Title: XP_005655471.1 AMP deaminase 1 isoform X3 in Sus scrofa

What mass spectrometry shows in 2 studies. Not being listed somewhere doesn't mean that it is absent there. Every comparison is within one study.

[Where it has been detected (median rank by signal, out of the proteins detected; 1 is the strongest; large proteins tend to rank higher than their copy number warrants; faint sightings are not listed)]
  biceps femoris muscle	rank 71 of 910 (1 study)
  triceps brachii muscle	rank 73 of 950 (1 study)
  skeletal muscle (upper arm)	rank 150 of 1600 (1 study)
  skeletal muscle (thigh)	rank 170 of 1700 (1 study)
  skeletal muscle	rank 180 of 1800 (2 studies, 150 to 210)

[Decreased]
  DMD exon 52 deletion vs wild type, younger than 1 week, in skeletal muscle of domestic pigs: 8.7× (n=4)
  DMD exon 52 deletion vs wild type, 4 months old, in skeletal muscle of domestic pigs: 2.3× (n=4)